## Saccharomyces cerevisiae MET8, Siroheme biosynthesis protein MET8

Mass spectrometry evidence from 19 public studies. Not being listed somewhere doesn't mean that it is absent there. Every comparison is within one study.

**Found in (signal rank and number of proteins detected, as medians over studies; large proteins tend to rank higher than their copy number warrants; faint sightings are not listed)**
  cultured cells	#2100 of 3400 (18 studies, middle half 1400 to 2200)

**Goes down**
  Saccharomyces cerevisiae chemostat cultures at dilution rate 0.2 per hour; nitrogen limitation (C/N 50) vs carbon limitation: 1.5x (n=2)
  Saccharomyces cerevisiae chemostat cultures at dilution rate 0.2 per hour; nitrogen limitation (C/N 115) vs carbon limitation: 1.9x (n=2)
  Saccharomyces cerevisiae BY4741 cells; 2 h glycerol at 37°C vs glucose, wild type: 1.8x (n=4)
  whole cells of Saccharomyces cerevisiae strain BY4741; oleate vs glucose as carbon source: 8.9x (n=4)